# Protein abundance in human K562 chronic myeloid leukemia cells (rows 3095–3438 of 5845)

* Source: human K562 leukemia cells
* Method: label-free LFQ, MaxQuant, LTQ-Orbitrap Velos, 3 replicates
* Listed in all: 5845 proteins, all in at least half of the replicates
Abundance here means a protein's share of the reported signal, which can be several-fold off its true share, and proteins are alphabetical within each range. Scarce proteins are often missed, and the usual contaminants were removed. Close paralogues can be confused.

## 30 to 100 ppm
AACS (Acetoacetyl-CoA synthetase); ABCC4 (ATP-binding cassette sub-family C member 4); ABL1 (Tyrosine-protein kinase ABL1); ACAP2 (Arf-GAP with coiled-coil, ANK repeat and PH domain-containing protein 2); ACOT8 (Acyl-coenzyme A thioesterase 8); ACOT9 (Acyl-coenzyme A thioesterase 9, mitochondrial); ADAM17 (Disintegrin and metalloproteinase domain-containing protein 17); ADD3 (Gamma-adducin); ADPGK (ADP-dependent glucokinase); ADPRS (ADP-ribosylhydrolase ARH3); AFG2B (ATPase family gene 2 protein homolog B); AGAP3 (Arf-GAP with GTPase, ANK repeat and PH domain-containing protein 3).
AGPAT5 (1-acyl-sn-glycerol-3-phosphate acyltransferase epsilon); AHCYL1 (S-adenosylhomocysteine hydrolase-like protein 1); ALKBH4 (Alpha-ketoglutarate-dependent dioxygenase alkB homolog 4); ANK3 (Ankyrin-3); ANKRD52 (Serine/threonine-protein phosphatase 6 regulatory ankyrin repeat subunit C); APOOL (MICOS complex subunit MIC27); ARFGAP3 (ADP-ribosylation factor GTPase-activating protein 3); ARFRP1 (ADP-ribosylation factor-related protein 1); ARHGAP5 (Rho GTPase-activating protein 5); ARL2 (ADP-ribosylation factor-like protein 2); ARVCF (Splicing regulator ARVCF); ATAD1 (Outer mitochondrial transmembrane helix translocase).
ATG5 (Autophagy protein 5); ATL2 (Atlastin-2); ATM (Serine-protein kinase ATM); ATP11C (Phospholipid-transporting ATPase IG); ATP2B4 (Plasma membrane calcium-transporting ATPase 4); ATR (Serine/threonine-protein kinase ATR); ATRX (Transcriptional regulator ATRX); B3KWT6 (cDNA FLJ43800 fis, clone TESTI4000349, highly similar to E3 ubiquitin-protein ligase HECTD1); B4GALT1 (Beta-1,4-galactosyltransferase 1); BARGIN (Bargin); BPTF (Nucleosome-remodeling factor subunit BPTF); BRK1 (Protein BRICK1).
BSDC1 (BSD domain-containing protein 1); BTAF1 (TATA-binding protein-associated factor 172); C11orf68 (UPF0696 protein C11orf68); C2orf49 (Ashwin); C3orf26 (Cms1 ribosomal small subunit homolog); C6orf120 (UPF0669 protein C6orf120); C9J0X9; CACTIN (Splicing factor Cactin); CBX1 (Chromobox protein homolog 1); CCNK (Cyclin-K); CCNY (Cyclin-Y); CCPG1 (Cell cycle progression protein 1).
CDK5RAP1 (Mitochondrial tRNA methylthiotransferase CDK5RAP1); CDK5RAP2 (CDK5 regulatory subunit-associated protein 2); CDK9 (Cyclin-dependent kinase 9); CHAF1A (Chromatin assembly factor 1 subunit A); CHAMP1 (Chromosome alignment-maintaining phosphoprotein 1); CHD8 (Chromodomain-helicase-DNA-binding protein 8); CHEK1 (Serine/threonine-protein kinase Chk1); CHMP4B (Charged multivesicular body protein 4b); CHUK (Inhibitor of nuclear factor kappa-B kinase subunit alpha); CIAO2A (Cytosolic iron-sulfur assembly component 2A); CIT (Citron Rho-interacting kinase); CNOT10 (CCR4-NOT transcription complex subunit 10).
CNOT3 (CCR4-NOT transcription complex subunit 3); CNOT7 (CCR4-NOT transcription complex subunit 7); COG6 (Conserved oligomeric Golgi complex subunit 6); COPS7B (COP9 signalosome complex subunit 7b); CRYZL1 (Quinone oxidoreductase-like protein 1); CSTF2T (Cleavage stimulation factor subunit 2 tau variant); CTBP1 (C-terminal-binding protein 1); CTSA (Lysosomal protective protein); CTSZ (Cathepsin Z); CTU1 (Cytoplasmic tRNA 2-thiolation protein 1); CUTC (Copper homeostasis protein cutC homolog); CUX1 (Homeobox protein cut-like 1).
CWF19L2 (CWF19-like protein 2); CYB5R1 (NADH-cytochrome b5 reductase 1); DAPK3 (Death-associated protein kinase 3); DBNL (Drebrin-like protein); DCAF16 (DDB1- and CUL4-associated factor 16); DCP2 (m7GpppN-mRNA hydrolase); DCTN6 (Dynactin subunit 6); DGUOK (Deoxyguanosine kinase, mitochondrial); DIPK2A (Divergent protein kinase domain 2A); DLG3 (Disks large homolog 3); DLST (Dihydrolipoyllysine-residue succinyltransferase component of 2-oxoglutarate dehydrogenase complex, mitochondrial); DMAP1 (DNA methyltransferase 1-associated protein 1).
DNAAF5 (Dynein axonemal assembly factor 5); DNAJB4 (DnaJ homolog subfamily B member 4); DNPH1 (5-hydroxymethyl-dUMP N-hydrolase); DPH6 (Diphthine--ammonia ligase); DUSP11 (RNA/RNP complex-1-interacting phosphatase); EEF2K (Eukaryotic elongation factor 2 kinase); EHBP1L1 (EH domain-binding protein 1-like protein 1); EHD2 (EH domain-containing protein 2); EHMT1 (Histone-lysine N-methyltransferase EHMT1); EHMT2 (Histone-lysine N-methyltransferase EHMT2); EIF1AD (Probable RNA-binding protein EIF1AD); EIF2AK4 (eIF-2-alpha kinase GCN2).
EIF4A2 (Eukaryotic initiation factor 4A-II); ELP6 (Elongator complex protein 6); ENDOG (Endonuclease G, mitochondrial); EPB41L5 (Band 4.1-like protein 5); ERBIN (Erbin); ERCC6L (DNA excision repair protein ERCC-6-like); ESRRA (Steroid hormone receptor ERR1); F11R (Junctional adhesion molecule A); FAM20B (Glycosaminoglycan xylosylkinase); FBXL12 (F-box/LRR-repeat protein 12); FBXO11 (F-box only protein 11); FBXO7 (F-box only protein 7).
FHIP2A (FHF complex subunit HOOK interacting protein 2A); FKBP14 (Peptidyl-prolyl cis-trans isomerase FKBP14); FKBP9 (Peptidyl-prolyl cis-trans isomerase FKBP9); FOXK1 (Forkhead box protein K1); FOXK2 (Forkhead box protein K2); FRG1 (Protein FRG1); FTO (Alpha-ketoglutarate-dependent dioxygenase FTO); FTSJ1 (tRNA (cytidine(32)/guanosine(34)-2'-O)-methyltransferase); FXR2 (RNA-binding protein FXR2); GABPA (GA-binding protein alpha chain); GADD45GIP1 (Large ribosomal subunit protein mL64); GALK2 (N-acetylgalactosamine kinase).
GALNT7 (N-acetylgalactosaminyltransferase 7); GDPD1 (Lysophospholipase D GDPD1); GGA1 (ADP-ribosylation factor-binding protein GGA1); GGPS1 (Geranylgeranyl pyrophosphate synthase); GINS2 (DNA replication complex GINS protein PSF2); GMFG (Glia maturation factor gamma); GMPPA (Mannose-1-phosphate guanylyltransferase regulatory subunit alpha); GNB2 (Guanine nucleotide-binding protein G(I)/G(S)/G(T) subunit beta-2); GON7 (EKC/KEOPS complex subunit GON7); GPATCH1 (G patch domain-containing protein 1); GRB10 (Growth factor receptor-bound protein 10); GTF2B (Transcription initiation factor IIB).
GTF3C2 (General transcription factor 3C polypeptide 2); H1-4 (Histone H1.4); HAUS2 (HAUS augmin-like complex subunit 2); HAUS7 (HAUS augmin-like complex subunit 7); HDAC3 (Histone deacetylase 3); HDHD2 (Haloacid dehalogenase-like hydrolase domain-containing protein 2); HEATR6 (HEAT repeat-containing protein 6); HEBP1 (Heme-binding protein 1); HECTD4 (Probable E3 ubiquitin-protein ligase HECTD4); HERC1 (Probable E3 ubiquitin-protein ligase HERC1); HERC4 (Probable E3 ubiquitin-protein ligase HERC4); HIP1R (Huntingtin-interacting protein 1-related protein).
HSBP1 (Heat shock factor-binding protein 1); HSDL1 (Inactive hydroxysteroid dehydrogenase-like protein 1); HTT (Huntingtin); ILVBL (2-hydroxyacyl-CoA lyase 2); INCENP (Inner centromere protein); INTS15 (Integrator complex subunit 15); INTS8 (Integrator complex subunit 8); IQSEC1 (IQ motif and SEC7 domain-containing protein 1); IRF2BP2 (Interferon regulatory factor 2-binding protein 2); IRF2BPL (Probable E3 ubiquitin-protein ligase IRF2BPL); ITCH (E3 ubiquitin-protein ligase Itchy homolog); ITGA5 (Integrin alpha-5).
ITPA (Inosine triphosphate pyrophosphatase); ITPR3 (Inositol 1,4,5-trisphosphate-gated calcium channel ITPR3); KIF13B (Putative uncharacterized protein KIF13B); KIF1B (Kinesin-like protein KIF1B); KIFC1 (Kinesin-like protein KIFC1); KRI1 (Protein KRI1 homolog); L2HGDH (L-2-hydroxyglutarate dehydrogenase, mitochondrial); LATS1 (Serine/threonine-protein kinase LATS1); LCMT1 (Leucine carboxyl methyltransferase 1); LEMD3 (Inner nuclear membrane protein Man1); LENG8 (Leukocyte receptor cluster member 8); LIMA1 (LIM domain and actin-binding protein 1).
LMAN2L (VIP36-like protein); LRRC8D (Volume-regulated anion channel subunit LRRC8D); LRSAM1 (E3 ubiquitin-protein ligase LRSAM1); LSG1 (Large subunit GTPase 1 homolog); LSM5 (U6 snRNA-associated Sm-like protein LSm5); LYN (Tyrosine-protein kinase Lyn); LYSMD2 (LysM and putative peptidoglycan-binding domain-containing protein 2); MAGEC1 (Melanoma-associated antigen C1); MAN2B1 (Lysosomal alpha-mannosidase); MAOA (Amine oxidase [flavin-containing] A); MAP2K4 (Dual specificity mitogen-activated protein kinase kinase 4); MAPK14 (Mitogen-activated protein kinase 14).
MARCHF5 (E3 ubiquitin-protein ligase MARCHF5); MARS2 (Methionine--tRNA ligase, mitochondrial); MC1R (Melanocyte-stimulating hormone receptor); MED10 (Mediator of RNA polymerase II transcription subunit 10); MESD (LRP chaperone MESD); METTL15 (12S rRNA N(4)-cytidine methyltransferase METTL15); MID1IP1 (Mid1-interacting protein 1); MON2 (Protein MON2 homolog); MORF4L2 (Mortality factor 4-like protein 2); MRPL20 (Large ribosomal subunit protein bL20m); MRPL24 (Large ribosomal subunit protein uL24m); MRPL28 (Large ribosomal subunit protein bL28m).
MRPL32 (Large ribosomal subunit protein bL32m); MRPL50 (Large ribosomal subunit protein mL50); MRPL53 (Large ribosomal subunit protein mL53); MRPL54 (Large ribosomal subunit protein mL54); MRPL58 (Large ribosomal subunit protein mL62); MRPS2 (Small ribosomal subunit protein uS2m); MRPS25 (Small ribosomal subunit protein mS25); MRPS9 (Small ribosomal subunit protein uS9m); MSI2 (RNA-binding protein Musashi homolog 2); MYH14 (Myosin-14); MYO1C (Unconventional myosin-Ic); NBN (Nibrin).
NCBP3 (Nuclear cap-binding protein subunit 3); NCOR1 (Nuclear receptor corepressor 1); NCOR2 (Nuclear receptor corepressor 2); NDRG2 (Protein NDRG2); NDUFA13 (NADH dehydrogenase [ubiquinone] 1 alpha subcomplex subunit 13); NDUFAF6 (NADH dehydrogenase (ubiquinone) complex I, assembly factor 6); NDUFB3 (NADH dehydrogenase [ubiquinone] 1 beta subcomplex subunit 3); NDUFB5 (NADH dehydrogenase [ubiquinone] 1 beta subcomplex subunit 5, mitochondrial); NDUFS5 (NADH dehydrogenase [ubiquinone] iron-sulfur protein 5); NECAP1 (Adaptin ear-binding coat-associated protein 1); NEDD4L (E3 ubiquitin-protein ligase NEDD4-like); NEK9 (Serine/threonine-protein kinase Nek9).
NFATC3 (Nuclear factor of activated T-cells, cytoplasmic 3); NFS1 (Cysteine desulfurase); NGRN (Neugrin); NOCT (Nocturnin); NOL7 (U3 small nucleolar RNA-associated protein NOL7); NPTN (Neuroplastin); NSA2 (Ribosome biogenesis protein NSA2 homolog); NSUN4 (5-cytosine rRNA methyltransferase NSUN4); NUDT3 (Diphosphoinositol polyphosphate phosphohydrolase 1); NUP35 (Nucleoporin NUP35); OCIAD1 (OCIA domain-containing protein 1); ODF2 (Outer dense fiber protein 2).
OFD1 (Centriole and centriolar satellite protein OFD1); ORC2 (Origin recognition complex subunit 2); PAN2 (PAN2-PAN3 deadenylation complex catalytic subunit PAN2); PARD3 (Partitioning defective 3 homolog); PATL1 (Protein PAT1 homolog 1); PDRG1 (p53 and DNA damage-regulated protein 1); PDSS1 (All trans-polyprenyl-diphosphate synthase PDSS1); PEPD (Xaa-Pro dipeptidase); PEX14 (Peroxisomal membrane protein PEX14); PINX1 (PIN2/TERF1-interacting telomerase inhibitor 1); PLA2G4A (Cytosolic phospholipase A2); PLCD1 (1-phosphatidylinositol 4,5-bisphosphate phosphodiesterase delta-1).
PLXNB2 (Plexin-B2); PNO1 (RNA-binding protein PNO1); POLE2 (DNA polymerase epsilon subunit 2); PPM1A (Protein phosphatase 1A); PPP3CA (Protein phosphatase 3 catalytic subunit alpha); PUM2 (Pumilio homolog 2); PXK (PX domain-containing protein kinase-like protein); PYCARD (Apoptosis-associated speck-like protein containing a CARD); Q6ZNF7 (cDNA FLJ16146 fis, clone BRAMY2040159, highly similar to Homo sapiens MRIP-1 mRNA); Q9NXW1 (BJ-HCC-24 tumor antigen); RAB23 (Ras-related protein Rab-23); RAD51 (DNA repair protein RAD51 homolog 1).
RALA (Ras-related protein Ral-A); RANBP6 (Ran-binding protein 6); RAPGEF6 (Rap guanine nucleotide exchange factor 6); RARS2 (Probable arginine--tRNA ligase, mitochondrial); RBFOX2 (RNA binding protein fox-1 homolog 2); RBM15B (Putative RNA-binding protein 15B); RFX1 (MHC class II regulatory factor RFX1); RIOX2 (Ribosomal oxygenase 2); RMC1 (Regulator of MON1-CCZ1 complex); RMND5A (E3 ubiquitin-protein transferase RMND5A); RNASEH2A (Ribonuclease H2 subunit A); RPTOR (Regulatory-associated protein of mTOR).
RWDD1 (RWD domain-containing protein 1); SAAL1 (Protein SAAL1); SAFB2 (Scaffold attachment factor B2); SCAMP2 (Secretory carrier-associated membrane protein 2); SCARB2 (Lysosome membrane protein 2); SCML2 (Sex comb on midleg-like protein 2); SEC61A1 (Protein transport protein Sec61 subunit alpha isoform 1); SETD1A (Histone-lysine N-methyltransferase SETD1A); SETDB1 (Histone-lysine N-methyltransferase SETDB1); SHCBP1 (SHC SH2 domain-binding protein 1); SLC38A5 (Sodium-coupled neutral amino acid transporter 5); SLTM (SAFB-like transcription modulator).
SLX9 (Ribosome biogenesis protein SLX9 homolog); SMARCD1 (SWI/SNF-related matrix-associated actin-dependent regulator of chromatin subfamily D member 1); SMG1 (Serine/threonine-protein kinase SMG1); SMYD2 (N-lysine methyltransferase SMYD2); SMYD5 (Protein-lysine N-trimethyltransferase SMYD5); SNX27 (Sorting nexin-27); SOS1 (Son of sevenless homolog 1); SP100 (Nuclear autoantigen Sp-100); SPAG7 (Sperm-associated antigen 7); SPECC1 (Cytospin-B); SPTBN2 (Spectrin beta chain, non-erythrocytic 2); SRCAP (Helicase SRCAP).
SREK1 (Splicing regulatory glutamine/lysine-rich protein 1); SSR1 (Translocon-associated protein subunit alpha); SSU72 (RNA polymerase II subunit A C-terminal domain phosphatase SSU72); STAMBP (STAM-binding protein); STRN3 (Striatin-3); STXBP1 (Syntaxin-binding protein 1); TAF9 (Transcription initiation factor TFIID subunit 9); TEX264 (Testis-expressed protein 264); TGFBRAP1 (Transforming growth factor-beta receptor-associated protein 1); THOC7 (THO complex subunit 7); TIMM21 (Mitochondrial import inner membrane translocase subunit Tim21); TIMP1 (Metalloproteinase inhibitor 1).
TJP2 (Tight junction protein 2); TMEM168 (Transmembrane protein 168); TMF1 (TATA element modulatory factor); TMTC3 (Protein O-mannosyl-transferase TMTC3); TMX2 (Thioredoxin-related transmembrane protein 2); TNIK (TRAF2 and NCK-interacting protein kinase); TOLLIP (Toll-interacting protein); TOR1A (Torsin-1A); TOR1AIP2 (Torsin-1A-interacting protein 2); TRAF4 (TNF receptor-associated factor 4); TRIP12 (E3 ubiquitin-protein ligase TRIP12); TRIP4 (Activating signal cointegrator 1).
TRMT6 (tRNA (adenine(58)-N(1))-methyltransferase non-catalytic subunit TRM6); TSEN15 (tRNA-splicing endonuclease subunit Sen15); TSEN2 (tRNA-splicing endonuclease subunit Sen2); TTC9C (Tetratricopeptide repeat protein 9C); TTI2 (TELO2-interacting protein 2); TYW1/TYW1B (S-adenosyl-L-methionine-dependent tRNA 4-demethylwyosine synthase TYW1); UBE2E3 (Ubiquitin-conjugating enzyme E2 E3); UBE2F (NEDD8-conjugating enzyme UBE2F); UBFD1 (Ubiquitin domain-containing protein UBFD1); UBN2 (Ubinuclein-2); UBP1 (Upstream-binding protein 1); UNK (RING finger protein unkempt homolog).
UQCRB (Cytochrome b-c1 complex subunit 7); USP1 (Ubiquitin carboxyl-terminal hydrolase 1); USP3 (Ubiquitin carboxyl-terminal hydrolase 3); USP32 (Ubiquitin carboxyl-terminal hydrolase 32); USP8 (Ubiquitin carboxyl-terminal hydrolase 8); VPS13D (Intermembrane lipid transfer protein VPS13D); VPS4B (Vacuolar protein sorting-associated protein 4B); WDCP (WD repeat and coiled-coil-containing protein); WDR11 (WD repeat-containing protein 11); WDR59 (GATOR2 complex protein WDR59); WNK1 (Serine/threonine-protein kinase WNK1); WRAP53 (Telomerase Cajal body protein 1).
WRAP73 (WD repeat-containing protein WRAP73); WRNIP1 (ATPase WRNIP1); XPNPEP3 (Xaa-Pro aminopeptidase 3); YRDC (Threonylcarbamoyl-AMP synthase); ZBTB7A (Zinc finger and BTB domain-containing protein 7A); ZC3H7B (Zinc finger CCCH domain-containing protein 7B); ZNF217 (Zinc finger protein 217); ZZEF1 (Zinc finger ZZ-type and EF-hand domain-containing protein 1).